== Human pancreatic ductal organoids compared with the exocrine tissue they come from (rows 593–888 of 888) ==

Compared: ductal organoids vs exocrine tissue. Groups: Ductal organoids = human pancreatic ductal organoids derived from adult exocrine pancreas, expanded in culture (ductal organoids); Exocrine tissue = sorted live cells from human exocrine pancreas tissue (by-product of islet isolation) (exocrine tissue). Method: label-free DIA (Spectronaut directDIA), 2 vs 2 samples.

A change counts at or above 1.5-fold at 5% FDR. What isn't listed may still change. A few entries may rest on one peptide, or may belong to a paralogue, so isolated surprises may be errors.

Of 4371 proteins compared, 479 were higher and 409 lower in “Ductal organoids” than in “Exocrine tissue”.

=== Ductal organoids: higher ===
Peroxisomal bifunctional enzyme (EHHADH): 3.3x, 2/2 agree; Actin, alpha skeletal muscle (ACTA1): 3.3x, 2/2 agree; Nucleobindin-1 (NUCB1): 3.3x, 2/2 agree; Endoplasmic reticulum metallopeptidase 1 (ERMP1): 3.3x, 2/2 agree; Nucleoside diphosphate kinase B (NME2): 3.3x, 2/2 agree; Tubulin--tyrosine ligase-like protein 12 (TTLL12): 3.3x, 2/2 agree; Homogentisate 1,2-dioxygenase (HGD): 3.2x, 2/2 agree; Transgelin-2 (TAGLN2): 3.2x, 2/2 agree; Diphosphomevalonate decarboxylase (MVD): 3.2x, 2/2 agree; Ras-related protein Ral-A (RALA): 3.2x, 2/2 agree; Nuclear migration protein nudC (NUDC): 3.2x, 2/2 agree; 45 kDa calcium-binding protein (SDF4): 3.2x, 2/2 agree; Guanine nucleotide-binding protein G(I)/G(S)/G(T) subunit beta-2 (GNB2): 3.2x, 2/2 agree; Protein SCO2 homolog, mitochondrial (SCO2): 3.2x, 2/2 agree; 3-beta-hydroxysteroid-Delta(8),Delta(7)-isomerase (EBP): 3.1x, 2/2 agree; TBC1 domain family member 4 (TBC1D4): 3.1x, 2/2 agree; Purine nucleoside phosphorylase (PNP): 3.1x, 2/2 agree; Sterol-4-alpha-carboxylate 3-dehydrogenase, decarboxylating (NSDHL): 3.1x, 2/2 agree; Polypyrimidine tract-binding protein 1 (PTBP1): 3.1x, 2/2 agree; Prolyl 4-hydroxylase subunit alpha-2 (P4HA2): 3.1x, 2/2 agree; Synapse-associated protein 1 (SYAP1): 3.1x, 2/2 agree; Alpha-enolase (ENO1): 3x, 2/2 agree; 26S proteasome non-ATPase regulatory subunit 10 (PSMD10): 3x, 2/2 agree; Anamorsin (CIAPIN1): 3x, 2/2 agree; N-acetylgalactosaminyltransferase 7 (GALNT7): 3x, 2/2 agree; Small ribosomal subunit protein uS17m (MRPS17): 3x, 2/2 agree; Vacuole membrane protein 1 (VMP1): 3x, 2/2 agree; Transformation/transcription domain-associated protein (TRRAP): 3x, 2/2 agree; Plakophilin-3 (PKP3): 2.9x, 2/2 agree.
BAR/IMD domain-containing adapter protein 2-like 1 (BAIAP2L1): 2.9x, 2/2 agree; Myosin-14 (MYH14): 2.9x, 2/2 agree; AP-2 complex subunit alpha-1 (AP2A1): 2.9x, 2/2 agree; Sigma non-opioid intracellular receptor 1 (SIGMAR1): 2.9x, 2/2 agree; Stromal membrane-associated protein 1 (SMAP1): 2.9x, 2/2 agree; Ribonucleoside-diphosphate reductase subunit M2 B (RRM2B): 2.9x, 2/2 agree; Persulfide dioxygenase ETHE1, mitochondrial (ETHE1): 2.9x, 2/2 agree; Sterol carrier protein 2 (SCP2): 2.9x, 2/2 agree; Myc box-dependent-interacting protein 1 (BIN1): 2.9x, 2/2 agree; Alpha-1,6-mannosylglycoprotein 6-beta-N-acetylglucosaminyltransferase A (MGAT5): 2.8x, 2/2 agree; Heterogeneous nuclear ribonucleoproteins C1/C2 (HNRNPC): 2.8x, 2/2 agree; GrpE protein homolog 1, mitochondrial (GRPEL1): 2.8x, 2/2 agree; Microtubule-associated protein RP/EB family member 2 (MAPRE2): 2.8x, 2/2 agree; Proteasome subunit beta type-2 (PSMB2): 2.8x, 2/2 agree; CD151 antigen (CD151): 2.8x, 2/2 agree; Acetyl-coenzyme A synthetase, cytoplasmic (ACSS2): 2.8x, 2/2 agree; Deoxycytidylate deaminase (DCTD): 2.8x, 2/2 agree; GSK3B-interacting protein (GSKIP): 2.8x, 2/2 agree; Small ribosomal subunit protein mS34 (MRPS34): 2.8x, 2/2 agree; Alpha-2-macroglobulin receptor-associated protein (LRPAP1): 2.8x, 2/2 agree; FAST kinase domain-containing protein 4 (TBRG4): 2.8x, 2/2 agree; Protein POF1B (POF1B): 2.8x, 2/2 agree; Serine palmitoyltransferase 1 (SPTLC1): 2.8x, 2/2 agree; BRI3-binding protein (BRI3BP): 2.8x, 2/2 agree; Glutathione S-transferase 3, mitochondrial (MGST3): 2.7x, 2/2 agree; Protein NOXP20 (FAM114A1): 2.7x, 2/2 agree; Small ribosomal subunit protein mS39 (PTCD3): 2.7x, 2/2 agree; Leucine-rich repeat flightless-interacting protein 1 (LRRFIP1): 2.7x, 2/2 agree; Interferon regulatory factor 3 (IRF3): 2.7x, 2/2 agree.
Tubulin beta-6 chain (TUBB6): 2.7x, 2/2 agree; Large ribosomal subunit protein uL3m (MRPL3): 2.7x, 2/2 agree; DNA polymerase delta catalytic subunit (POLD1): 2.7x, 2/2 agree; Large ribosomal subunit protein eL32 (RPL32): 2.6x, 2/2 agree; ATP-dependent 6-phosphofructokinase, liver type (PFKL): 2.6x, 2/2 agree; Protein HTATIP2 (HTATIP2): 2.6x, 2/2 agree; Importin-7 (IPO7): 2.6x, 2/2 agree; Rab GTPase-activating protein 1 (RABGAP1): 2.6x, 2/2 agree; Mitochondrial-processing peptidase subunit alpha (PMPCA): 2.6x, 2/2 agree; Fermitin family homolog 1 (FERMT1): 2.6x, 2/2 agree; Plexin-B2 (PLXNB2): 2.6x, 2/2 agree; Prostaglandin reductase 1 (PTGR1): 2.5x, 2/2 agree; DDB1- and CUL4-associated factor 7 (DCAF7): 2.5x, 2/2 agree; Eukaryotic peptide chain release factor GTP-binding subunit ERF3B (GSPT2): 2.5x, 2/2 agree; NPC intracellular cholesterol transporter 1 (NPC1): 2.5x, 2/2 agree; Kinesin light chain 2 (KLC2): 2.5x, 2/2 agree; Anterior gradient protein 3 (AGR3): 2.5x, 2/2 agree; Gamma-glutamyl hydrolase (GGH): 2.5x, 2/2 agree; Cytochrome c oxidase assembly factor 6 homolog (COA6): 2.5x, 2/2 agree; [Pyruvate dehydrogenase (acetyl-transferring)] kinase isozyme 1, mitochondrial (PDK1): 2.5x, 2/2 agree; Protein LSM12 (LSM12): 2.5x, 2/2 agree; Mitochondrial import receptor subunit TOM40 homolog (TOMM40): 2.5x, 2/2 agree; Unconventional myosin-Id (MYO1D): 2.5x, 2/2 agree; Protein FAM3B (FAM3B): 2.4x, 2/2 agree; Nucleosome assembly protein 1-like 4 (NAP1L4): 2.4x, 2/2 agree; Large ribosomal subunit protein mL38 (MRPL38): 2.4x, 2/2 agree; Costars family protein ABRACL (ABRACL): 2.4x, 2/2 agree; Large ribosomal subunit protein mL39 (MRPL39): 2.4x, 2/2 agree; Rho GTPase-activating protein 12 (ARHGAP12): 2.4x, 2/2 agree.
Phosphomevalonate kinase (PMVK): 2.3x, 2/2 agree; Small ribosomal subunit protein mS40 (MRPS18B): 2.3x, 2/2 agree; Calcium and integrin-binding protein 1 (CIB1): 2.3x, 2/2 agree.

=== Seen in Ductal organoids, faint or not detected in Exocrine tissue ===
Phosphatidate cytidylyltransferase, mitochondrial (TAMM41): 2/2 replicates; Endothelial protein C receptor (PROCR): 2/2 replicates; Synaptotagmin-like protein 2 (SYTL2): 2/2 replicates; Atypical kinase COQ8B, mitochondrial (COQ8B): 2/2 replicates; High affinity cationic amino acid transporter 1 (SLC7A1): 2/2 replicates; Receptor-type tyrosine-protein phosphatase F (PTPRF): 2/2 replicates; Ephrin type-A receptor 2 (EPHA2): 2/2 replicates; Protein preY, mitochondrial (PYURF): 2/2 replicates; 4-galactosyl-N-acetylglucosaminide 3-alpha-L-fucosyltransferase 9 (FUT9): 2/2 replicates; Trafficking protein particle complex subunit 5 (TRAPPC5): 2/2 replicates; Zinc finger protein 300 (ZNF300): 2/2 replicates; ATP-binding cassette sub-family C member 4 (ABCC4): 2/2 replicates; NCK-interacting protein with SH3 domain (NCKIPSD): 2/2 replicates; 15-hydroxyprostaglandin dehydrogenase [NAD(+)] (HPGD): 2/2 replicates; Tissue factor (F3): 2/2 replicates; Guanine deaminase (GDA): 2/2 replicates; Semaphorin-4B (SEMA4B): 2/2 replicates.
Proteasome assembly chaperone 4 (PSMG4): 2/2 replicates; Lipid droplet assembly factor 1 (LDAF1): 2/2 replicates; Trefoil factor 1 (TFF1): 2/2 replicates; U4/U6.U5 small nuclear ribonucleoprotein 27 kDa protein (SNRNP27): 2/2 replicates; Gastrokine-2 (GKN2): 2/2 replicates; Glycerol-3-phosphate acyltransferase 3 (GPAT3): 2/2 replicates; Ribosome assembly protein METTL17, mitochondrial (METTL17): 2/2 replicates; Ephexin-1 (NGEF): 2/2 replicates; Polyprenal reductase (SRD5A3): 2/2 replicates; Required for meiotic nuclear division protein 1 homolog (RMND1): 2/2 replicates; CAAX prenyl protease 2 (RCE1): 2/2 replicates; Mitochondrial inner membrane protein Mpv17 (MPV17): 2/2 replicates; DNA polymerase delta subunit 3 (POLD3): 2/2 replicates; 3-keto-steroid reductase/17-beta-hydroxysteroid dehydrogenase 7 (HSD17B7): 2/2 replicates; Alpha/beta hydrolase domain-containing protein 17C (ABHD17C): 2/2 replicates; Cytoplasmic tRNA 2-thiolation protein 2 (CTU2): 2/2 replicates; FAS-associated death domain protein (FADD): 2/2 replicates.
Cytochrome c oxidase assembly protein COX16 homolog, mitochondrial (COX16): 2/2 replicates; Nebulette (NEBL): 2/2 replicates; Receptor expression-enhancing protein 4 (REEP4): 2/2 replicates; Complex I intermediate-associated protein 30, mitochondrial (NDUFAF1): 2/2 replicates; Volume-regulated anion channel subunit LRRC8A (LRRC8A): 2/2 replicates; G-protein coupled receptor family C group 5 member C (GPRC5C): 2/2 replicates; E3 ubiquitin-protein ligase RNF113A (RNF113A): 2/2 replicates; Cell growth regulator with EF hand domain protein 1 (CGREF1): 2/2 replicates; Beta/gamma crystallin domain-containing protein 2 (CRYBG2): 2/2 replicates; Inactive tyrosine-protein kinase 7 (PTK7): 2/2 replicates; Ribonuclease P protein subunit p30 (RPP30): 2/2 replicates; Mitochondrial genome maintenance exonuclease 1 (MGME1): 2/2 replicates; Ribosome production factor 1 (RPF1): 2/2 replicates; Leucine-rich repeat and WD repeat-containing protein 1 (LRWD1): 2/2 replicates; Protein misato homolog 1 (MSTO1): 2/2 replicates; Mothers against decapentaplegic homolog 2 (SMAD2): 2/2 replicates; N-acetyllactosaminide beta-1,3-N-acetylglucosaminyltransferase 3 (B3GNT3): 2/2 replicates.
tRNA (guanine-N(7)-)-methyltransferase non-catalytic subunit WDR4 (WDR4): 2/2 replicates; Protein sel-1 homolog 3 (SEL1L3): 2/2 replicates; Optic atrophy 3 protein (OPA3): 2/2 replicates; Phosphatase and actin regulator 4 (PHACTR4): 2/2 replicates; Mitochondrial basic amino acids transporter (SLC25A29): 2/2 replicates; Oxysterol-binding protein-related protein 10 (OSBPL10): 2/2 replicates; Anoctamin-1 (ANO1): 2/2 replicates; EGF domain-specific O-linked N-acetylglucosamine transferase (EOGT): 2/2 replicates; Ribosomal RNA-processing protein 7 homolog A (RRP7A): 2/2 replicates; Small cell adhesion glycoprotein (SMAGP): 2/2 replicates; Succinate dehydrogenase cytochrome b560 subunit, mitochondrial (SDHC): 2/2 replicates; 40-kDa huntingtin-associated protein (F8A1): 2/2 replicates; Phosphatidylserine decarboxylase proenzyme, mitochondrial (PISD): 2/2 replicates.

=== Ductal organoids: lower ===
Protein transport protein Sec61 subunit beta (SEC61B): 3.9x, 2/2 agree; Peptidyl-prolyl cis-trans isomerase FKBP11 (FKBP11): 3.9x, 2/2 agree; FERM, ARHGEF and pleckstrin domain-containing protein 1 (FARP1): 3.8x, 2/2 agree; Alpha-1,3-mannosyl-glycoprotein 4-beta-N-acetylglucosaminyltransferase B (MGAT4B): 3.8x, 2/2 agree; Endoplasmic reticulum chaperone BiP (HSPA5): 3.8x, 2/2 agree; Translation machinery-associated protein 16 (TMA16): 3.8x, 2/2 agree; Matrix-remodeling-associated protein 7 (MXRA7): 3.7x, 2/2 agree; Estradiol 17-beta-dehydrogenase 11 (HSD17B11): 3.7x, 2/2 agree; Transmembrane protein 214 (TMEM214): 3.7x, 2/2 agree; Protein phosphatase 1 regulatory subunit 1B (PPP1R1B): 3.7x, 2/2 agree; Glutathione S-transferase Mu 2 (GSTM2): 3.7x, 2/2 agree; Eukaryotic translation initiation factor 1A, Y-chromosomal (EIF1AY): 3.7x, 2/2 agree; Ubiquitin-like modifier-activating enzyme 5 (UBA5): 3.7x, 2/2 agree; Ribose-5-phosphate isomerase (RPIA): 3.7x, 2/2 agree; Eukaryotic translation initiation factor 3 subunit C (EIF3C): 3.7x, 2/2 agree; Small ribosomal subunit protein eS27 (RPS27): 3.7x, 2/2 agree; Tether containing UBX domain for GLUT4 (ASPSCR1): 3.6x, 2/2 agree; Aminomethyltransferase, mitochondrial (AMT): 3.6x, 2/2 agree; Beta-1-syntrophin (SNTB1): 3.6x, 2/2 agree; Histone H1.0 (H1-0): 3.6x, 2/2 agree; Dehydrogenase/reductase SDR family member 7 (DHRS7): 3.6x, 2/2 agree; Transforming acidic coiled-coil-containing protein 1 (TACC1): 3.6x, 2/2 agree; RUS family member 1 (RUSF1): 3.6x, 2/2 agree; Spectrin beta chain, non-erythrocytic 2 (SPTBN2): 3.6x, 2/2 agree; 5'-deoxynucleotidase HDDC2 (HDDC2): 3.6x, 2/2 agree; Peptide-N(4)-(N-acetyl-beta-glucosaminyl)asparagine amidase (NGLY1): 3.6x, 2/2 agree.
DNA excision repair protein ERCC-6-like (ERCC6L): 3.6x, 2/2 agree; Secernin-2 (SCRN2): 3.5x, 2/2 agree; LanC-like protein 2 (LANCL2): 3.5x, 2/2 agree; Serine/threonine-protein phosphatase 2A catalytic subunit beta isoform (PPP2CB): 3.5x, 2/2 agree; Ornithine transcarbamylase, mitochondrial (OTC): 3.5x, 2/2 agree; Echinoderm microtubule-associated protein-like 1 (EML1): 3.5x, 2/2 agree; EH domain-containing protein 4 (EHD4): 3.5x, 2/2 agree; Endoplasmic reticulum lectin 1 (ERLEC1): 3.5x, 2/2 agree; D-dopachrome decarboxylase (DDT): 3.5x, 2/2 agree; BTB/POZ domain-containing protein KCTD14 (KCTD14): 3.5x, 2/2 agree; ARF GTPase-activating protein GIT2 (GIT2): 3.5x, 2/2 agree; Guanidinoacetate N-methyltransferase (GAMT): 3.5x, 2/2 agree; 5-oxoprolinase (OPLAH): 3.4x, 2/2 agree; Nuclear factor 1 C-type (NFIC): 3.4x, 2/2 agree; Cytochrome b5 (CYB5A): 3.4x, 2/2 agree; Mitochondrial glutamate carrier 1 (SLC25A22): 3.4x, 2/2 agree; Myosin-10 (MYH10): 3.4x, 2/2 agree; Cordon-bleu protein-like 1 (COBLL1): 3.4x, 2/2 agree; Fumarylacetoacetase (FAH): 3.4x, 2/2 agree; Death-associated protein 1 (DAP): 3.4x, 2/2 agree; Mitochondrial pyruvate carrier 2 (MPC2): 3.4x, 2/2 agree; Succinate-semialdehyde dehydrogenase, mitochondrial (ALDH5A1): 3.4x, 2/2 agree; Malectin (MLEC): 3.4x, 2/2 agree; Tensin-3 (TNS3): 3.3x, 2/2 agree; Cytoplasmic 60S subunit biogenesis factor ZNF622 (ZNF622): 3.3x, 2/2 agree; Rab-like protein 3 (RABL3): 3.3x, 2/2 agree.
Nuclear ubiquitous casein and cyclin-dependent kinase substrate 1 (NUCKS1): 3.3x, 2/2 agree; Nondiscriminating glutamyl-tRNA synthetase EARS2, mitochondrial (EARS2): 3.3x, 2/2 agree; Ester hydrolase C11orf54 (C11orf54): 3.2x, 2/2 agree; Leucine-rich repeat-containing protein 59 (LRRC59): 3.2x, 2/2 agree; Tandem C2 domains nuclear protein (TC2N): 3.2x, 2/2 agree; ATP-dependent (S)-NAD(P)H-hydrate dehydratase (NAXD): 3.2x, 2/2 agree; Protein NipSnap homolog 3A (NIPSNAP3A): 3.2x, 2/2 agree; Peptidyl-prolyl cis-trans isomerase FKBP5 (FKBP5): 3.2x, 2/2 agree; Thiol S-methyltransferase TMT1A (TMT1A): 3.2x, 2/2 agree; VIP36-like protein (LMAN2L): 3.2x, 2/2 agree; Pterin-4-alpha-carbinolamine dehydratase 2 (PCBD2): 3.2x, 2/2 agree; Acyl-coenzyme A diphosphatase FITM2 (FITM2): 3.2x, 2/2 agree; Endoplasmic reticulum aminopeptidase 2 (ERAP2): 3.1x, 2/2 agree; Protein phosphatase 1A (PPM1A): 3.1x, 2/2 agree; PDZ domain-containing protein GIPC2 (GIPC2): 3.1x, 2/2 agree; Dolichyl pyrophosphate Glc1Man9GlcNAc2 alpha-1,3-glucosyltransferase (ALG8): 3.1x, 2/2 agree; Vitamin K epoxide reductase complex subunit 1-like protein 1 (VKORC1L1): 3.1x, 2/2 agree; cAMP-dependent protein kinase type I-alpha regulatory subunit (PRKAR1A): 3.1x, 2/2 agree; SWI/SNF-related matrix-associated actin-dependent regulator of chromatin subfamily A member 2 (SMARCA2): 3.1x, 2/2 agree; Ribosomal protein eS27-like (RPS27L): 3.1x, 2/2 agree; Selenocysteine-specific elongation factor (EEFSEC): 3.1x, 2/2 agree; Alpha-1,3-mannosyl-glycoprotein 2-beta-N-acetylglucosaminyltransferase (MGAT1): 3x, 2/2 agree; Small acidic protein (SMAP): 3x, 2/2 agree; Mitochondrial carnitine/acylcarnitine carrier protein (SLC25A20): 3x, 2/2 agree; EKC/KEOPS complex subunit LAGE3 (LAGE3): 3x, 2/2 agree; Polyadenylate-binding protein 4 (PABPC4): 3x, 2/2 agree.
Quinone oxidoreductase PIG3 (TP53I3): 3x, 2/2 agree; Serine dehydratase-like (SDSL): 3x, 2/2 agree; Eukaryotic initiation factor 4A-II (EIF4A2): 3x, 2/2 agree; Ubiquitin-like modifier-activating enzyme ATG7 (ATG7): 3x, 2/2 agree; NAD kinase 2, mitochondrial (NADK2): 3x, 2/2 agree; CDK5 regulatory subunit-associated protein 3 (CDK5RAP3): 3x, 2/2 agree; Utrophin (UTRN): 3x, 2/2 agree; Isochorismatase domain-containing protein 2 (ISOC2): 3x, 2/2 agree; Ubiquitin-conjugating enzyme E2 R2 (UBE2R2): 2.9x, 2/2 agree; Large ribosomal subunit protein eL43 (RPL37A): 2.9x, 2/2 agree; Eukaryotic translation initiation factor 1 (EIF1): 2.9x, 2/2 agree; Voltage-gated monoatomic cation channel TMEM109 (TMEM109): 2.9x, 2/2 agree; 2-oxoadipate dehydrogenase complex component E1 (DHTKD1): 2.9x, 2/2 agree; Galactose mutarotase (GALM): 2.9x, 2/2 agree; Branched-chain alpha-ketoacid dehydrogenase kinase (BCKDK): 2.9x, 2/2 agree; Mitochondrial peptide methionine sulfoxide reductase (MSRA): 2.9x, 2/2 agree; Aminopeptidase N (ANPEP): 2.9x, 2/2 agree; Unconventional myosin-Ib (MYO1B): 2.9x, 2/2 agree; Coiled-coil domain-containing protein 12 (CCDC12): 2.9x, 2/2 agree; Surfeit locus protein 4 (SURF4): 2.9x, 2/2 agree; Zinc transporter SLC39A7 (SLC39A7): 2.9x, 2/2 agree; Iron-sulfur cluster transfer protein NUBPL (NUBPL): 2.9x, 2/2 agree; RNA binding motif protein, X-linked-like-1 (RBMXL1): 2.9x, 2/2 agree; Methylglutaconyl-CoA hydratase, mitochondrial (AUH): 2.9x, 2/2 agree; Mitochondrial amidoxime reducing component 2 (MTARC2): 2.8x, 2/2 agree; Mannosyl-oligosaccharide 1,2-alpha-mannosidase IB (MAN1A2): 2.8x, 2/2 agree.
WD repeat-containing protein 37 (WDR37): 2.8x, 2/2 agree; UDP-galactose translocator (SLC35A2): 2.8x, 2/2 agree; Translocating chain-associated membrane protein 1 (TRAM1): 2.8x, 2/2 agree; Transmembrane protein 11, mitochondrial (TMEM11): 2.8x, 2/2 agree; Methionine aminopeptidase 2 (METAP2): 2.8x, 2/2 agree; Pre-mRNA-splicing factor ATP-dependent RNA helicase PRP16 (DHX38): 2.7x, 2/2 agree; Cytochrome c oxidase subunit 8A, mitochondrial (COX8A): 2.7x, 2/2 agree; Brefeldin A-inhibited guanine nucleotide-exchange protein 2 (ARFGEF2): 2.7x, 2/2 agree; YTH domain-containing protein 1 (YTHDC1): 2.7x, 2/2 agree; Protein-L-isoaspartate O-methyltransferase domain-containing protein 1 (PCMTD1): 2.7x, 2/2 agree; Nuclear transcription factor Y subunit gamma (NFYC): 2.7x, 2/2 agree; Pyridoxal phosphate homeostasis protein (PLPBP): 2.7x, 2/2 agree; TBC1 domain family member 17 (TBC1D17): 2.7x, 2/2 agree; Signal recognition particle subunit SRP72 (SRP72): 2.7x, 2/2 agree; Phytanoyl-CoA dioxygenase, peroxisomal (PHYH): 2.7x, 2/2 agree; Serine/threonine-protein phosphatase 2A catalytic subunit alpha isoform (PPP2CA): 2.6x, 2/2 agree; Copper transport protein ATOX1 (ATOX1): 2.6x, 2/2 agree; Lysophospholipase-like protein 1 (LYPLAL1): 2.6x, 2/2 agree; Vacuolar-sorting protein SNF8 (SNF8): 2.6x, 2/2 agree; Ubiquinone biosynthesis O-methyltransferase, mitochondrial (COQ3): 2.6x, 2/2 agree; Barrier-to-autointegration factor (BANF1): 2.6x, 2/2 agree; Ribosomal oxygenase 1 (RIOX1): 2.6x, 2/2 agree; N-acylethanolamine-hydrolyzing acid amidase (NAAA): 2.6x, 2/2 agree; Etoposide-induced protein 2.4 homolog (EI24): 2.5x, 2/2 agree; UDP-N-acetylglucosamine--dolichyl-phosphate N-acetylglucosaminephosphotransferase (DPAGT1): 2.5x, 2/2 agree; Deaminated glutathione amidase (NIT1): 2.5x, 2/2 agree.
Histamine N-methyltransferase (HNMT): 2.5x, 2/2 agree; TBC1 domain family member 24 (TBC1D24): 2.4x, 2/2 agree; Cytochrome b (MT-CYB): 2.4x, 2/2 agree; Ferritin light chain (FTL): 2.4x, 2/2 agree; GTP-binding protein Rheb (RHEB): 2.4x, 2/2 agree; Queuine tRNA-ribosyltransferase catalytic subunit 1 (QTRT1): 2.4x, 2/2 agree; Cyclin-dependent kinase 6 (CDK6): 2.4x, 2/2 agree; Ubiquitin-conjugating enzyme E2 J1 (UBE2J1): 2.4x, 2/2 agree; Haloacid dehalogenase-like hydrolase domain-containing protein 2 (HDHD2): 2.4x, 2/2 agree; Alpha-parvin (PARVA): 2.4x, 2/2 agree; V-type proton ATPase subunit C 1 (ATP6V1C1): 2.3x, 2/2 agree; Arpin (ARPIN): 2.3x, 2/2 agree.